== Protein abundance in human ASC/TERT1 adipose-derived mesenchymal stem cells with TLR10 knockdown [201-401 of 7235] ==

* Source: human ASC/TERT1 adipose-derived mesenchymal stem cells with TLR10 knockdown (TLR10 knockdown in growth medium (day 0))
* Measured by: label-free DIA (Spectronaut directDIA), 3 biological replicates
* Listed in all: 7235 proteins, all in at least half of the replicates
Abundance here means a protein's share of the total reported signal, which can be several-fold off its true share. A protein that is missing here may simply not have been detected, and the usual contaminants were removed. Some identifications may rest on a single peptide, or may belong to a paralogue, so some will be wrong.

201. MDH1, Malate dehydrogenase, cytoplasmic	0.08%
202. SFPQ, Splicing factor, proline- and glutamine-rich	0.08%
203. ACLY, ATP-citrate synthase	0.08%
204. PSMA7, Proteasome subunit alpha type-7	0.08%
205. RPS9, Small ribosomal subunit protein uS4	0.079%
206. GNB2, Guanine nucleotide-binding protein G(I)/G(S)/G(T) subunit beta-2	0.079%
207. VCP, Transitional endoplasmic reticulum ATPase	0.077%
208. CAPZB, F-actin-capping protein subunit beta	0.077%
209. PPP2R1A, Serine/threonine-protein phosphatase 2A 65 kDa regulatory subunit A alpha isoform	0.077%
210. PCBP1, Poly(rC)-binding protein 1	0.077%
211. DPYSL2, Dihydropyrimidinase-related protein 2	0.077%
212. PTGES3, Prostaglandin E synthase 3	0.076%
213. UGP2, UTP--glucose-1-phosphate uridylyltransferase	0.076%
214. CAPNS1, Calpain small subunit 1	0.075%
215. PSMA6, Proteasome subunit alpha type-6	0.075%
216. HMGA2, High mobility group protein HMGI-C	0.075%
217. PLIN3, Perilipin-3	0.074%
218. PAICS, Bifunctional phosphoribosylaminoimidazole carboxylase/phosphoribosylaminoimidazole succinocarboxamide synthetase	0.074%
219. PRDX4, Peroxiredoxin-4	0.074%
220. RPS15A, Small ribosomal subunit protein uS8	0.074%
221. PFN2, Profilin-2	0.074%
222. KHSRP, Far upstream element-binding protein 2	0.074%
223. ATP1A1, Sodium/potassium-transporting ATPase subunit alpha-1	0.074%
224. HDGF, Hepatoma-derived growth factor	0.074%
225. RPP38, Ribonuclease P protein subunit p38	0.073%
226. XRCC5, X-ray repair cross-complementing protein 5	0.073%
227. LMAN2, Vesicular integral-membrane protein VIP36	0.073%
228. HSPA4, Heat shock 70 kDa protein 4	0.072%
229. TPM2, Tropomyosin beta chain	0.072%
230. SND1, Staphylococcal nuclease domain-containing protein 1	0.072%
231. ACAT1, Acetyl-CoA acetyltransferase, mitochondrial	0.072%
232. RPL18A, Large ribosomal subunit protein eL20	0.072%
233. MMP14, Matrix metalloproteinase-14	0.071%
234. MYL6B, Myosin light chain 6B	0.071%
235. NPM1, Nucleophosmin	0.071%
236. RPL7, Large ribosomal subunit protein uL30	0.071%
237. TCP1, T-complex protein 1 subunit alpha	0.071%
238. RPL17, Large ribosomal subunit protein uL22	0.07%
239. LGALS3, Galectin-3	0.07%
240. SHMT2, Serine hydroxymethyltransferase, mitochondrial	0.069%
241. HSP90AB3P, Putative heat shock protein HSP 90-beta-3	0.068%
242. RPL36, Large ribosomal subunit protein eL36	0.068%
243. PA2G4, Proliferation-associated protein 2G4	0.068%
244. RHOC, Rho-related GTP-binding protein RhoC	0.068%
245. RPL28, Large ribosomal subunit protein eL28	0.067%
246. AK2, Adenylate kinase 2, mitochondrial	0.066%
247. CAV1, Caveolin-1	0.066%
248. MYDGF, Myeloid-derived growth factor	0.066%
249. ERH, Enhancer of rudimentary homolog	0.066%
250. GOT2, Aspartate aminotransferase, mitochondrial	0.065%
251. MVP, Major vault protein	0.065%
252. IDH1, Isocitrate dehydrogenase [NADP] cytoplasmic	0.064%
253. PPP1CA, Serine/threonine-protein phosphatase PP1-alpha catalytic subunit	0.064%
254. FKBP1A, Peptidyl-prolyl cis-trans isomerase FKBP1A	0.063%
255. PGD, 6-phosphogluconate dehydrogenase, decarboxylating	0.063%
256. SNRPD2, Small nuclear ribonucleoprotein Sm D2	0.063%
257. RPS17, Small ribosomal subunit protein eS17	0.063%
258. YWHAG, 14-3-3 protein gamma	0.063%
259. RPL34, Large ribosomal subunit protein eL34	0.062%
260. RPL23, Large ribosomal subunit protein uL14	0.062%
261. CS, Citrate synthase, mitochondrial	0.062%
262. KPNB1, Importin subunit beta-1	0.062%
263. CAPN2, Calpain-2 catalytic subunit	0.062%
264. CCT7, T-complex protein 1 subunit eta	0.061%
265. LMNB1, Lamin-B1	0.061%
266. HEXB, Beta-hexosaminidase subunit beta	0.061%
267. RPL35A, Large ribosomal subunit protein eL33	0.061%
268. RPL10, Large ribosomal subunit protein uL16	0.061%
269. PYGM, Glycogen phosphorylase, muscle form	0.061%
270. RPS4X, Small ribosomal subunit protein eS4, X isoform	0.061%
271. SUB1, Activated RNA polymerase II transcriptional coactivator p15	0.061%
272. MYL12B/MYL12A, Myosin regulatory light chain 12B	0.06%
273. PDCD6IP, Programmed cell death 6-interacting protein	0.06%
274. RANBP1, Ran-specific GTPase-activating protein	0.06%
275. PFKP, ATP-dependent 6-phosphofructokinase, platelet type	0.06%
276. COL2A1, Collagen alpha-1(II) chain	0.06%
277. MME, Neprilysin	0.06%
278. RPS3A, Small ribosomal subunit protein eS1	0.06%
279. RUVBL2, RuvB-like 2	0.059%
280. LMAN1, Protein ERGIC-53	0.059%
281. COL3A1, Collagen alpha-1(III) chain	0.059%
282. COX5B, Cytochrome c oxidase subunit 5B, mitochondrial	0.058%
283. IQGAP1, Ras GTPase-activating-like protein IQGAP1	0.058%
284. XRCC6, X-ray repair cross-complementing protein 6	0.058%
285. EHD4, EH domain-containing protein 4	0.057%
286. RAP1B, Ras-related protein Rap-1b	0.057%
287. CD59, CD59 glycoprotein	0.057%
288. COPB2, Coatomer subunit beta'	0.057%
289. RUVBL1, RuvB-like 1	0.056%
290. RPS11, Small ribosomal subunit protein uS17	0.056%
291. NUTF2, Nuclear transport factor 2	0.055%
292. GLO1, Lactoylglutathione lyase	0.055%
293. SRM, Spermidine synthase	0.055%
294. ANXA11, Annexin A11	0.055%
295. TBCA, Tubulin-specific chaperone A	0.055%
296. RPL5, Large ribosomal subunit protein uL18	0.055%
297. EIF4H, Eukaryotic translation initiation factor 4H	0.055%
298. ARPC5, Actin-related protein 2/3 complex subunit 5	0.055%
299. HADHA, Trifunctional enzyme subunit alpha, mitochondrial	0.055%
300. HMGA1, High mobility group protein HMG-I/HMG-Y	0.055%
301. APMAP, Adipocyte plasma membrane-associated protein	0.055%
302. RPS10, Small ribosomal subunit protein eS10	0.055%
303. DECR1, 2,4-dienoyl-CoA reductase [(3E)-enoyl-CoA-producing], mitochondrial	0.054%
304. UBE2V1, Ubiquitin-conjugating enzyme E2 variant 1	0.054%
305. S100A6, Protein S100-A6	0.054%
306. HDLBP, Vigilin	0.054%
307. RPS21, Small ribosomal subunit protein eS21	0.054%
308. RPS27, Small ribosomal subunit protein eS27	0.053%
309. ADH5, Alcohol dehydrogenase class-3	0.053%
310. UGDH, UDP-glucose 6-dehydrogenase	0.053%
311. ETFA, Electron transfer flavoprotein subunit alpha, mitochondrial	0.053%
312. CAVIN1, Caveolae-associated protein 1	0.053%
313. SRP9, Signal recognition particle 9 kDa protein	0.053%
314. ATIC, Bifunctional purine biosynthesis protein ATIC	0.053%
315. MANF, Mesencephalic astrocyte-derived neurotrophic factor	0.053%
316. RBMX, RNA-binding motif protein, X chromosome	0.052%
317. PGRMC1, Membrane-associated progesterone receptor component 1	0.052%
318. NONO, Non-POU domain-containing octamer-binding protein	0.052%
319. COPA, Coatomer subunit alpha	0.052%
320. HNRNPL, Heterogeneous nuclear ribonucleoprotein L	0.052%
321. PLP2, Proteolipid protein 2	0.052%
322. RPL35, Large ribosomal subunit protein uL29	0.052%
323. PSMA4, Proteasome subunit alpha type-4	0.052%
324. CCT4, T-complex protein 1 subunit delta	0.052%
325. FUBP1, Far upstream element-binding protein 1	0.052%
326. HADHB, Trifunctional enzyme subunit beta, mitochondrial	0.052%
327. SET, Protein SET	0.052%
328. RAB11B, Ras-related protein Rab-11B	0.051%
329. TPD52L2, Tumor protein D54	0.051%
330. TMED10, Transmembrane emp24 domain-containing protein 10	0.051%
331. ATP5PD, ATP synthase peripheral stalk subunit d, mitochondrial	0.051%
332. CYB5R3, NADH-cytochrome b5 reductase 3	0.051%
333. NME1, Nucleoside diphosphate kinase A	0.051%
334. SYNCRIP, Heterogeneous nuclear ribonucleoprotein Q	0.051%
335. PGLS, 6-phosphogluconolactonase	0.05%
336. PYGB, Glycogen phosphorylase, brain form	0.05%
337. PARK7, Parkinson disease protein 7	0.05%
338. HNRNPH1, Heterogeneous nuclear ribonucleoprotein H	0.05%
339. HSPH1, Heat shock protein 105 kDa	0.05%
340. GPNMB, Transmembrane glycoprotein NMB	0.05%
341. SEPTIN9, Septin-9	0.049%
342. ARPC3, Actin-related protein 2/3 complex subunit 3	0.049%
343. TMSB10, Thymosin beta-10	0.049%
344. PDLIM1, PDZ and LIM domain protein 1	0.049%
345. ETFB, Electron transfer flavoprotein subunit beta	0.049%
346. CCT2, T-complex protein 1 subunit beta	0.049%
347. SDCBP, Syntenin-1	0.049%
348. UBE2N, Ubiquitin-conjugating enzyme E2 N	0.048%
349. HADH, Hydroxyacyl-coenzyme A dehydrogenase, mitochondrial	0.048%
350. DBI, Acyl-CoA-binding protein	0.048%
351. B2M, Beta-2-microglobulin	0.048%
352. AARS1, Alanine--tRNA ligase, cytoplasmic	0.048%
353. PLOD1, Procollagen-lysine,2-oxoglutarate 5-dioxygenase 1	0.048%
354. GPX1, Glutathione peroxidase 1	0.048%
355. CTSD, Cathepsin D	0.047%
356. ACTR2, Actin-related protein 2	0.047%
357. COTL1, Coactosin-like protein	0.047%
358. CAPZA1, F-actin-capping protein subunit alpha-1	0.047%
359. P4HA2, Prolyl 4-hydroxylase subunit alpha-2	0.047%
360. PLOD3, Multifunctional procollagen lysine hydroxylase and glycosyltransferase LH3	0.047%
361. MYOF, Myoferlin	0.046%
362. LAMP1, Lysosome-associated membrane glycoprotein 1	0.046%
363. DYNC1H1, Cytoplasmic dynein 1 heavy chain 1	0.046%
364. NAV1, Neuron navigator 1	0.046%
365. PTMS, Parathymosin	0.046%
366. RAB5B, Ras-related protein Rab-5B	0.046%
367. HLA-B, HLA class I histocompatibility antigen, B alpha chain	0.046%
368. GSR, Glutathione reductase, mitochondrial	0.046%
369. RAB7A, Ras-related protein Rab-7a	0.046%
370. PSPC1, Paraspeckle component 1	0.045%
371. SLC25A24, Mitochondrial adenyl nucleotide antiporter SLC25A24	0.045%
372. SEPTIN2, Septin-2	0.045%
373. SSBP1, Single-stranded DNA-binding protein, mitochondrial	0.045%
374. IDH2, Isocitrate dehydrogenase [NADP], mitochondrial	0.045%
375. AP1B1, AP-1 complex subunit beta-1	0.045%
376. ARF1, ADP-ribosylation factor 1	0.045%
377. SEPTIN11, Septin-11	0.045%
378. IQGAP3, Ras GTPase-activating-like protein IQGAP3	0.045%
379. FKBP5, Peptidyl-prolyl cis-trans isomerase FKBP5	0.045%
380. IMPDH2, Inosine-5'-monophosphate dehydrogenase 2	0.045%
381. MTHFD1, C-1-tetrahydrofolate synthase, cytoplasmic	0.045%
382. PSMA5, Proteasome subunit alpha type-5	0.044%
383. EIF3C, Eukaryotic translation initiation factor 3 subunit C	0.044%
384. CRTAP, Cartilage-associated protein	0.044%
385. CPNE3, Copine-3	0.044%
386. ECH1, Delta(3,5)-Delta(2,4)-dienoyl-CoA isomerase, mitochondrial	0.044%
387. PSMB7, Proteasome subunit beta type-7	0.044%
388. RRBP1, Ribosome-binding protein 1	0.044%
389. YARS1, Tyrosine--tRNA ligase, cytoplasmic	0.043%
390. COPG1, Coatomer subunit gamma-1	0.043%
391. HNRNPA3, Heterogeneous nuclear ribonucleoprotein A3	0.043%
392. IARS1, Isoleucine--tRNA ligase, cytoplasmic	0.043%
393. CYCS, Cytochrome c	0.043%
394. IPO5, Importin-5	0.043%
395. DPYSL3, Dihydropyrimidinase-related protein 3	0.042%
396. DLST, Dihydrolipoyllysine-residue succinyltransferase component of 2-oxoglutarate dehydrogenase complex, mitochondrial	0.042%
397. SSB, Lupus La protein	0.042%
398. TAF15, TATA-binding protein-associated factor 2N	0.042%
399. RPL37A, Large ribosomal subunit protein eL43	0.042%
400. ETF1, Eukaryotic peptide chain release factor subunit 1	0.041%
401. MARCKS, Myristoylated alanine-rich C-kinase substrate	0.041%